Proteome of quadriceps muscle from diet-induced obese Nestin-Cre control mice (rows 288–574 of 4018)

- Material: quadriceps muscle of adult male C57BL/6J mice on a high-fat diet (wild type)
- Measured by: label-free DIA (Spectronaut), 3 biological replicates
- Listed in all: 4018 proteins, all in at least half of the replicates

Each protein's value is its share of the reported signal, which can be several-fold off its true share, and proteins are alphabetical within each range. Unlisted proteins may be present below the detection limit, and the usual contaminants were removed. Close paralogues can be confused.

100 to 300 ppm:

| gene name | accession | name |
| --- | --- | --- |
| Adss1 | P28650 | Adenylosuccinate synthetase isozyme 1 |
| Akr7a2 | Q8CG76 | Aflatoxin B1 aldehyde reductase member 2 |
| Arpp19 | P56212 | cAMP-regulated phosphoprotein 19 |
| Atic | Q9CWJ9 | Bifunctional purine biosynthesis protein ATIC |
| Atp1a2 | Q6PIE5 | Sodium/potassium-transporting ATPase subunit alpha-2 |
| Atp1b1 | P14094 | Sodium/potassium-transporting ATPase subunit beta-1 |
| Bag3 | Q9JLV1 | BAG family molecular chaperone regulator 3 |
| Bcat2 | O35855 | Branched-chain-amino-acid aminotransferase, mitochondrial |
| Cacna1s | Q02789 | Voltage-dependent L-type calcium channel subunit alpha-1S |
| Cacna2d1 | O08532 | Voltage-dependent calcium channel subunit alpha-2/delta-1 |
| Cacnb1 | A0A0R4J194 | Isoform of Q8R3Z5, Calcium channel voltage-dependent subunit beta 1 |
| Cd36 | Q08857 | Platelet glycoprotein 4 |
| Cmya5 | E9QLJ0 | Isoform of Q70KF4, Cardiomyopathy-associated protein 5 |
| Cntn2 | Q61330 | Contactin-2 |
| Cox7a1 | P56392 | Cytochrome c oxidase subunit 7A1, mitochondrial |
| Dars1 | Q922B2 | Aspartate--tRNA ligase, cytoplasmic |
| Dcun1d4 | Q8CCA0 | DCN1-like protein 4 |
| Ecpas | Q6PDI5 | Proteasome adapter and scaffold protein ECM29 |
| Etfa | Q99LC5 | Electron transfer flavoprotein subunit alpha, mitochondrial |
| Fahd2a | Q3TC72 | Oxaloacetate tautomerase Fahd2a, mitochondrial |
| Flnc | Q8VHX6 | Filamin-C |
| Gatd3 | Q9D172 | Glutamine amidotransferase-like class 1 domain-containing protein 3, mitochondrial |
| Glrx3 | Q9CQM9 | Glutaredoxin-3 |
| H1-2 | P15864 | Histone H1.2 |
| Idh2 | P54071 | Isocitrate dehydrogenase [NADP], mitochondrial |
| Idh3g | P70404 | Isocitrate dehydrogenase [NAD] subunit gamma 1, mitochondrial |
| Ilk | O55222 | Scaffold protein ILK |
| L2hgdh | Q91YP0 | L-2-hydroxyglutarate dehydrogenase, mitochondrial |
| Lactb | Q9EP89 | Serine beta-lactamase-like protein LACTB, mitochondrial |
| Lmna | P48678 | Prelamin-A/C |
| Lsmem2 | A0A571BE98 | Leucine-rich single-pass membrane protein 2 |
| Mpst | Q99J99 | 3-mercaptopyruvate sulfurtransferase |
| Mpz | P27573 | Myelin protein P0 |
| Mtnd1 | P03888 | NADH-ubiquinone oxidoreductase chain 1 |
| Myh1 | Q5SX40 | Myosin-1 |
| Myh6 | Q02566 | Myosin-6 |
| Ndufab1 | Q9CR21 | Acyl carrier protein, mitochondrial |
| Ndufb8 | Q9D6J5 | NADH dehydrogenase [ubiquinone] 1 beta subcomplex subunit 8, mitochondrial |
| Ndufs7 | Q9DC70 | NADH dehydrogenase [ubiquinone] iron-sulfur protein 7, mitochondrial |
| Ndufs8 | Q8K3J1 | NADH dehydrogenase [ubiquinone] iron-sulfur protein 8, mitochondrial |
| Nutf2 | P61971 | Nuclear transport factor 2 |
| Padi2 | Q08642 | Protein-arginine deiminase type-2 |
| Pdhb | Q9D051 | Pyruvate dehydrogenase E1 component subunit beta, mitochondrial |
| Pdia4 | P08003 | Protein disulfide-isomerase A4 |
| Pdp1 | Q3UV70 | [Pyruvate dehydrogenase [acetyl-transferring]]-phosphatase 1, mitochondrial |
| Phb2 | O35129 | Prohibitin-2 |
| Phka2 | Q8BWJ3 | Phosphorylase b kinase regulatory subunit alpha, liver isoform |
| Phpt1 | Q9DAK9 | 14 kDa phosphohistidine phosphatase |
| Ppp2r1a | Q76MZ3 | Serine/threonine-protein phosphatase 2A 65 kDa regulatory subunit A alpha isoform |
| Prkacb | P68181 | cAMP-dependent protein kinase catalytic subunit beta |
| Prr33 | A0A571BD03 | Isoform of Q8C494, Proline-rich protein 33 |
| Psmd6 | Q99JI4 | 26S proteasome non-ATPase regulatory subunit 6 |
| Ptpa | P58389 | Serine/threonine-protein phosphatase 2A activator |
| Rbm12 | Q8R4X3 | RNA-binding protein 12 |
| Rpl18a | P62717 | Large ribosomal subunit protein eL20 |
| Rpn1 | Q91YQ5 | Dolichyl-diphosphooligosaccharide--protein glycosyltransferase subunit 1 |
| Rps18 | P62270 | Small ribosomal subunit protein uS13 |
| Ryr1 | E9PZQ0 | Ryanodine receptor 1 |
| Sdhd | Q9CXV1 | Succinate dehydrogenase [ubiquinone] cytochrome b small subunit, mitochondrial |
| Smpx | Q9DC77 | Small muscular protein |
| Snta1 | Q61234 | Alpha-1-syntrophin |
| Sptbn2 | Q68FG2 | Spectrin beta chain |
| Stip1 | Q60864 | Stress-induced-phosphoprotein 1 |
| Tuba8 | Q9JJZ2 | Tubulin alpha-8 chain |
| Uba1 | Q02053 | Ubiquitin-like modifier-activating enzyme 1 |
| Uqcrh | P99028 | Cytochrome b-c1 complex subunit 6, mitochondrial |
| Vps45 | P97390 | Vacuolar protein sorting-associated protein 45 |
| Wars1 | P32921 | Tryptophan--tRNA ligase, cytoplasmic |
| Ybx3 | Q9JKB3 | Y-box-binding protein 3 |

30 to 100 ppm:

| gene | accession | protein name |
| --- | --- | --- |
| Acta1 | P68134 | Actin, alpha skeletal muscle |
| Actn4 | P57780 | Alpha-actinin-4 |
| Adsl | P54822 | Adenylosuccinate lyase |
| Aifm1 | Q9Z0X1 | Apoptosis-inducing factor 1, mitochondrial |
| Aimp2 | Q8R010 | Aminoacyl tRNA synthase complex-interacting multifunctional protein 2 |
| Ak2 | Q9WTP6 | Adenylate kinase 2, mitochondrial |
| Aldh1b1 | Q9CZS1 | Aldehyde dehydrogenase X, mitochondrial |
| Aldh6a1 | Q9EQ20 | Methylmalonate-semialdehyde/malonate-semialdehyde dehydrogenase [acylating], mitochondrial |
| Ankrd2 | Q9WV06 | Ankyrin repeat domain-containing protein 2 |
| Anxa11 | P97384 | Annexin A11 |
| Anxa5 | P48036 | Annexin A5 |
| Aoc3 | O70423 | Amine oxidase [copper-containing] 3 |
| Apoa2 | P09813 | Apolipoprotein A-II |
| Apoo | Q9DCZ4 | MICOS complex subunit Mic26 |
| Arf3/Arf1 | P61205 | ADP-ribosylation factor 3 |
| Atl2 | Q6PA06 | Atlastin-2 |
| Atp5f1d | Q9D3D9 | ATP synthase F(1) complex subunit delta, mitochondrial |
| Atp5me | Q06185 | ATP synthase F(0) complex subunit e, mitochondrial |
| Bpgm | P15327 | Bisphosphoglycerate mutase |
| Ca2 | P00920 | Carbonic anhydrase 2 |
| Camk2b | Q5SVJ0 | Isoform of P28652, Calcium/calmodulin-dependent protein kinase |
| Cand2 | Q6ZQ73 | Cullin-associated NEDD8-dissociated protein 2 |
| Cap2 | Q9CYT6 | Adenylyl cyclase-associated protein 2 |
| Capn3 | Q64691 | Calpain-3 |
| Carnmt1 | Q80UY1 | Carnosine N-methyltransferase |
| Casq2 | O09161 | Calsequestrin-2 |
| Cavin3 | Q91VJ2 | Caveolae-associated protein 3 |
| Cbr3 | Q8K354 | Carbonyl reductase [NADPH] 3 |
| Cdnf | Q8CC36 | Cerebral dopamine neurotrophic factor |
| Ces1d | Q8VCT4 | Carboxylesterase 1D |
| Chchd3 | D3Z0L4 | Isoform of Q9CRB9, MICOS complex subunit Mic19 |
| Clip1 | D3Z2Z1 | Isoform of Q922J3, CAP-Gly domain-containing linker protein 1 |
| Clpp | O88696 | ATP-dependent Clp protease proteolytic subunit, mitochondrial |
| Cltc | Q68FD5 | Clathrin heavy chain 1 |
| Cmbl | Q8R1G2 | Carboxymethylenebutenolidase homolog |
| Col4a1 | P02463 | Collagen alpha-1(IV) chain |
| Col6a6 | Q8C6K9 | Collagen alpha-6(VI) chain |
| Coq8a | Q60936 | Atypical kinase COQ8A, mitochondrial |
| Coro6 | Q920M5 | Coronin-6 |
| Cox7a2 | P48771 | Cytochrome c oxidase subunit 7A2, mitochondrial |
| Crip1 | P63254 | Cysteine-rich protein 1 |
| Crip2 | Q9DCT8 | Cysteine-rich protein 2 |
| Cryz | P47199 | Quinone oxidoreductase |
| Cse1l | Q9ERK4 | Exportin-2 |
| Ctsd | P18242 | Cathepsin D |
| Cyb5b | Q9CQX2 | Cytochrome b5 type B |
| Dctn1 | O08788 | Dynactin subunit 1 |
| Dmac2l | Q9CRA7 | ATP synthase subunit s, mitochondrial |
| Dnajc11 | Q5U458 | DnaJ homolog subfamily C member 11 |
| Dnm3 | Q8BZ98 | Dynamin-3 |
| Dnpep | Q9Z2W0 | Aspartyl aminopeptidase |
| Dusp23 | Q6NT99 | Dual specificity protein phosphatase 23 |
| Dync1h1 | Q9JHU4 | Cytoplasmic dynein 1 heavy chain 1 |
| Dysf | Q9ESD7 | Dysferlin |
| Eef1a2 | P62631 | Elongation factor 1-alpha 2 |
| Eef1g | Q9D8N0 | Elongation factor 1-gamma |
| Ehd3 | Q9QXY6 | EH domain-containing protein 3 |
| Eif3h | Q91WK2 | Eukaryotic translation initiation factor 3 subunit H |
| Eif4a2 | P10630 | Eukaryotic initiation factor 4A-II |
| Eif4e3 | Q9DBB5 | Eukaryotic translation initiation factor 4E type 3 |
| Eloc | P83940 | Elongin-C |
| Eml2 | Q7TNG5 | Echinoderm microtubule-associated protein-like 2 |
| Eppk1 | Q8R0W0 | Epiplakin |
| Eprs1 | Q8CGC7 | Bifunctional glutamate/proline--tRNA ligase |
| Fbn1 | Q61554 | Fibrillin-1 |
| Fbxo10 | Q7TQF2 | F-box only protein 10 |
| Fgb | Q8K0E8 | Fibrinogen beta chain |
| Fkbp1a | P26883 | Peptidyl-prolyl cis-trans isomerase FKBP1A |
| Fkbp3 | Q62446 | Peptidyl-prolyl cis-trans isomerase FKBP3 |
| Flna | Q8BTM8 | Filamin-A |
| Fundc2 | Q9D6K8 | FUN14 domain-containing protein 2 |
| Gart | Q64737 | Trifunctional purine biosynthetic protein adenosine-3 |
| Get3 | O54984 | ATPase GET3 |
| Glud1 | P26443 | Glutamate dehydrogenase 1, mitochondrial |
| Gpd2 | Q64521 | Glycerol-3-phosphate dehydrogenase, mitochondrial |
| Gstm5 | P48774 | Glutathione S-transferase Mu 5 |
| H1-4 | P43274 | Histone H1.4 |
| Hadh | Q61425 | Hydroxyacyl-coenzyme A dehydrogenase, mitochondrial |
| Hdhd2 | Q3UGR5 | Haloacid dehalogenase-like hydrolase domain-containing protein 2 |
| Hibch | Q8QZS1 | 3-hydroxyisobutyryl-CoA hydrolase, mitochondrial |
| Hk2 | O08528 | Hexokinase-2 |
| Hm13 | Q9D8V0 | Signal peptide peptidase |
| Hmgb2 | P30681 | High mobility group protein B2 |
| Hnrnpa3 | Q8BG05 | Heterogeneous nuclear ribonucleoprotein A3 |
| Hnrnpl | G5E924 | Isoform of Q8R081, Heterogeneous nuclear ribonucleoprotein L |
| Hsd17b10 | Q99N15 | Isoform of O08756, 17beta-hydroxysteroid dehydrogenase type 10/short chain L-3-hydroxyacyl-CoA dehydrogenase |
| Hsp90b1 | P08113 | Endoplasmin |
| Hspa5 | P20029 | Endoplasmic reticulum chaperone BiP |
| Hspb2 | Q99PR8 | Heat shock protein beta-2 |
| Hspb8 | Q9JK92 | Heat shock protein beta-8 |
| Ide | F6RPJ9 | Isoform of Q9JHR7, Insulin-degrading enzyme |
| Idh3b | Q91VA7 | Isocitrate dehydrogenase |
| Impa1 | O55023 | Inositol monophosphatase 1 |
| Ipo7 | Q9EPL8 | Importin-7 |
| Khk | A0A0J9YU79 | Isoform of P97328, Ketohexokinase |
| Krt8 | P11679 | Keratin, type II cytoskeletal 8 |
| Ldhb | P16125 | L-lactate dehydrogenase B chain |
| Letm1 | Q9Z2I0 | Mitochondrial proton/calcium exchanger protein |
| Lin7a | Q8JZS0 | Protein lin-7 homolog A |
| Lmcd1 | Q8VEE1 | LIM and cysteine-rich domains protein 1 |
| Lypla1 | P97823 | Acyl-protein thioesterase 1 |
| Maob | Q8BW75 | Amine oxidase [flavin-containing] B |
| Map2k2 | Q63932 | Dual specificity mitogen-activated protein kinase kinase 2 |
| Map2k6 | P70236 | Dual specificity mitogen-activated protein kinase kinase 6 |
| Map4 | E9PZ43 | Isoform of P27546, Microtubule-associated protein |
| Mapkapk2 | P49138 | MAP kinase-activated protein kinase 2 |
| Mccc1 | Q99MR8 | Methylcrotonoyl-CoA carboxylase subunit alpha, mitochondrial |
| Memo1 | Q91VH6 | Protein MEMO1 |
| Mpc2 | Q9D023 | Mitochondrial pyruvate carrier 2 |
| mt-Nd2 | P03893 | NADH-ubiquinone oxidoreductase chain 2 |
| Mtatp8 | P03930 | ATP synthase F(0) complex subunit 8 |
| Mtm1 | Q9Z2C5 | Myotubularin |
| Myl3 | P09542 | Myosin light chain 3 |
| Myoz2 | Q9JJW5 | Myozenin-2 |
| Mypn | Q5DTJ9 | Myopalladin |
| Nampt | Q99KQ4 | Nicotinamide phosphoribosyltransferase |
| Naxd | Q9CZ42 | ATP-dependent (S)-NAD(P)H-hydrate dehydratase |
| Naxe | Q8K4Z3 | NAD(P)H-hydrate epimerase |
| Ndufa11 | Q9D8B4 | NADH dehydrogenase [ubiquinone] 1 alpha subcomplex subunit 11 |
| Ndufa2 | Q9CQ75 | NADH dehydrogenase [ubiquinone] 1 alpha subcomplex subunit 2 |
| Ndufa5 | Q9CPP6 | NADH dehydrogenase [ubiquinone] 1 alpha subcomplex subunit 5 |
| Ndufb11 | O09111 | NADH dehydrogenase [ubiquinone] 1 beta subcomplex subunit 11, mitochondrial |
| Ndufb2 | Q9CPU2 | NADH dehydrogenase [ubiquinone] 1 beta subcomplex subunit 2, mitochondrial |
| Ndufb6 | Q3UIU2 | NADH dehydrogenase [ubiquinone] 1 beta subcomplex subunit 6 |
| Ndufb7 | Q9CR61 | NADH dehydrogenase [ubiquinone] 1 beta subcomplex subunit 7 |
| Ndufs3 | Q9DCT2 | NADH dehydrogenase [ubiquinone] iron-sulfur protein 3, mitochondrial |
| Ndufs4 | Q9CXZ1 | NADH dehydrogenase [ubiquinone] iron-sulfur protein 4, mitochondrial |
| Nefm | P08553 | Neurofilament medium polypeptide |
| Nid1 | P10493 | Nidogen-1 |
| Nid2 | O88322 | Nidogen-2 |
| Nipsnap2 | Q7TMG8 | Isoform of O55126, NIPSNAP domain-containing protein |
| Npepl1 | Q6NSR8 | Probable aminopeptidase NPEPL1 |
| Npepps | Q11011 | Puromycin-sensitive aminopeptidase |
| Nploc4 | P60670 | Nuclear protein localization protein 4 homolog |
| Oat | P29758 | Ornithine aminotransferase, mitochondrial |
| Ola1 | Q9CZ30 | Obg-like ATPase 1 |
| Opa1 | P58281 | Dynamin-like GTPase OPA1, mitochondrial |
| P4hb | P09103 | Protein disulfide-isomerase |
| Pafah1b2 | Q61206 | Platelet-activating factor acetylhydrolase IB subunit alpha2 |
| Pbxip1 | Q3TVI8 | Pre-B-cell leukemia transcription factor-interacting protein 1 |
| Pcca | Q91ZA3 | Propionyl-CoA carboxylase alpha chain, mitochondrial |
| Pdpr | Q7TSQ8 | Pyruvate dehydrogenase phosphatase regulatory subunit, mitochondrial |
| Pepd | Q11136 | Xaa-Pro dipeptidase |
| Pgp | Q8CHP8 | Glycerol-3-phosphate phosphatase |
| Pitpna | P53810 | Phosphatidylinositol transfer protein alpha isoform |
| Plin4 | A0A571BEC9 | Isoform of O88492, Perilipin-4 |
| Pon2 | Q62086 | Serum paraoxonase/arylesterase 2 |
| Ppa1 | Q9D819 | Inorganic pyrophosphatase |
| Ppa2 | Q91VM9 | Inorganic pyrophosphatase 2, mitochondrial |
| Ppia | P17742 | Peptidyl-prolyl cis-trans isomerase A |
| Ppp5c | Q60676 | Serine/threonine-protein phosphatase 5 |
| Prdx2 | Q61171 | Peroxiredoxin-2 |
| Prdx3 | P20108 | Thioredoxin-dependent peroxide reductase, mitochondrial |
| Prep | Q9QUR6 | Prolyl endopeptidase |
| Prkar2a | A0A0A6YX73 | Isoform of P12367, cAMP-dependent protein kinase type II-alpha regulatory subunit |
| Prps1 | Q9D7G0 | Ribose-phosphate pyrophosphokinase 1 |
| Psmb5 | O55234 | Proteasome subunit beta type-5 |
| Psmb6 | Q60692 | Proteasome subunit beta type-6 |
| Psmc4 | P54775 | 26S proteasome regulatory subunit 6B |
| Psmd1 | Q3TXS7 | 26S proteasome non-ATPase regulatory subunit 1 |
| Psmd2 | Q8VDM4 | 26S proteasome non-ATPase regulatory subunit 2 |
| Psmd7 | P26516 | 26S proteasome non-ATPase regulatory subunit 7 |
| Ptpn4 | Q9WU22 | Tyrosine-protein phosphatase non-receptor type 4 |
| Rab10 | P61027 | Ras-related protein Rab-10 |
| Rack1 | P68040 | Small ribosomal subunit protein RACK1 |
| Rars1 | Q9D0I9 | Arginine--tRNA ligase, cytoplasmic |
| Reep1 | A0A1D5RLF1 | Isoform of Q8BGH4, Receptor expression-enhancing protein |
| Rhoa | Q9QUI0 | Transforming protein RhoA |
| Rpl10a | A0A3B2WBL1 | Isoform of P53026, Ribosomal protein |
| Rpl11 | Q9CXW4 | Large ribosomal subunit protein uL5 |
| Rpl19 | P84099 | Large ribosomal subunit protein eL19 |
| Rpl21 | O09167 | Large ribosomal subunit protein eL21 |
| Rpl27a | P14115 | Large ribosomal subunit protein uL15 |
| Rpl28 | P41105 | Large ribosomal subunit protein eL28 |
| Rpl35 | Q6ZWV7 | Large ribosomal subunit protein uL29 |
| Rpl8 | P62918 | Large ribosomal subunit protein uL2 |
| Rps15a | P62245 | Small ribosomal subunit protein uS8 |
| Rps16 | P14131 | Small ribosomal subunit protein uS9 |
| Rps23 | P62267 | Small ribosomal subunit protein uS12 |
| Rps25 | P62852 | Small ribosomal subunit protein eS25 |
| Rps29 | P62274 | Small ribosomal subunit protein uS14 |
| RtcA | Q9D7H3 | RNA 3'-terminal phosphate cyclase |
| Sacm1l | Q9EP69 | Phosphatidylinositol-3-phosphatase SAC1 |
| Sar1b | Q9CQC9 | Small COPII coat GTPase SAR1B |
| Scn2a | B1AWN6 | Sodium channel protein type 2 subunit alpha |
| Sdr39u1 | Q5M8N4 | Epimerase family protein SDR39U1 |
| Selenbp1 | P17563 | Methanethiol oxidase |
| Sema3c | Q62181 | Semaphorin-3C |
| Serpina1b | P22599 | Alpha-1-antitrypsin 1-2 |
| Serpinb6 | Q60854 | Serpin B6 |
| Slc16a3 | P57787 | Monocarboxylate transporter 4 |
| Slc25a31 | Q3V132 | ADP/ATP translocase 4 |
| Snx3 | O70492 | Sorting nexin-3 |
| Spr | Q91XH5 | Isoform of Q64105, Sepiapterin reductase |
| Sptbn1 | Q62261 | Spectrin beta chain, non-erythrocytic 1 |
| Sqor | Q9R112 | Sulfide:quinone oxidoreductase, mitochondrial |
| Stk39 | Q9Z1W9 | STE20/SPS1-related proline-alanine-rich protein kinase |
| Svs2 | Q8BS30 | Seminal vesicle secretory protein 2 |
| Synpo2l | Q8BWB1 | Synaptopodin 2-like protein |
| Sypl2 | O89104 | Synaptophysin-like protein 2 |
| Tars3 | Q8BLY2 | Threonine--tRNA ligase 2, cytoplasmic |
| Tat | Q8QZR1 | Tyrosine aminotransferase |
| Tcap | O70548 | Telethonin |
| Thbs4 | Q9Z1T2 | Thrombospondin-4 |
| Tmx4 | Q8C0L0 | Thioredoxin-related transmembrane protein 4 |
| Tollip | Q9QZ06 | Toll-interacting protein |
| Tpt1 | P63028 | Translationally-controlled tumor protein |
| Tspo | P50637 | Translocator protein |
| Ttn | E9Q8K5 | Isoform of A2ASS6, Titin |
| Ttr | P07309 | Transthyretin |
| Txndc17 | Q9CQM5 | Thioredoxin domain-containing protein 17 |
| Ube2d3/Ube2d2 | P61079 | Ubiquitin-conjugating enzyme E2 D3 |
| Ube2l3 | P68037 | Ubiquitin-conjugating enzyme E2 L3 |
| Usp5 | Q3U4W8 | Isoform of P56399, Ubiquitin carboxyl-terminal hydrolase |
| Usp9x | P70398 | Ubiquitin carboxyl-terminal hydrolase 9X |
| Xirp1 | A0A571BDS0 | Isoform of O70373, Xin actin-binding repeat-containing protein 1 |
| Xylb | Q3TNA1 | Xylulose kinase |
| Znf219 | Q6IQX8 | Zinc finger protein 219 |